== Caenorhabditis elegans DUF3456 domain-containing protein (CELE_F01F1.15) ==

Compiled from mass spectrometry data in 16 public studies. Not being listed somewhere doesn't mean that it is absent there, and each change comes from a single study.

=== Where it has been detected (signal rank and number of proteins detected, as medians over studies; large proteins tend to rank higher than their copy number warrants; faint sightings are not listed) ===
- whole body; rank 1900 of 5100 (4 studies, 1800 to 2300)
- whole organism; rank 1800 of 4100 (6 studies, 1300 to 2400)
- whole animal; rank 2000 of 5000 (3 studies, 1600 to 2100)
- young adult; rank 2100 of 5200 (2 studies, 1700 to 2400)
- intestine; rank 1400 of 2100 (1 study)

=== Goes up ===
- whole adult C. elegans worms | day 5 vs day 1 of adulthood, wild type | 1.6-fold (n=4)

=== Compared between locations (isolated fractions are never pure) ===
- Caenorhabditis elegans | gonad vs intestine, single-worm tissue | quantified only in intestine, 1 worm (n=6)